== TMEM18 – Transmembrane protein 18 in Homo sapiens ==

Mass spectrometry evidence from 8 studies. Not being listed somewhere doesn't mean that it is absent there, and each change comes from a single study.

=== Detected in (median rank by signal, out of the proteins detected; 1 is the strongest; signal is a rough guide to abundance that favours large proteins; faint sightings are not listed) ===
  CD4+ T cells  no. 4200 of 7700 (1 study)
  trophectoderm-like cells  no. 5700 of 8600 (1 study)

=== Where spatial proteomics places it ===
  cytosol  NCI-H727 cells

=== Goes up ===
  hydrogen peroxide (2 h, lysed 24 h later) vs untreated, in proliferative early-passage human IMR90 lung fibroblasts: 2× (n=3)
  10 µM TBBPA vs DMSO (8 days), in in vitro differentiated human SGBS adipocytes: 2.4× (n=4)

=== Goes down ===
  replicative senescence vs proliferative cells, in human IMR90 lung fibroblasts: quantified only in Proliferative (n=4)

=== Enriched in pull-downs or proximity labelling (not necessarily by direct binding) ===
  E273T envelope pull-down vs control pull-down, in anti-FLAG pull-downs from human HaCaT keratinocytes expressing FLAG-tagged dengue virus envelope protein: 5.8× (n=3)
  ZDHHC20(Y181G) vs wild-type ZDHHC20, both labelled with 18-Bz probe, in probe-labelled, click-enriched proteins from human HEK293T cells overexpressing ZDHHC20: quantified only in Y181G mutant (n=4)

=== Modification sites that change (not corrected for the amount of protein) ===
  K82 acetylation (Q96B42): MS-275 (3 µM, 24 h) vs untreated, in human HAP1 cells: 1.4× lower (n=3)
  K82 acetylation (Q96B42): HDAC3 knockout with catalytically inactive HDAC3 vs wild type, in human HAP1 cells: 1.7× lower (n=3)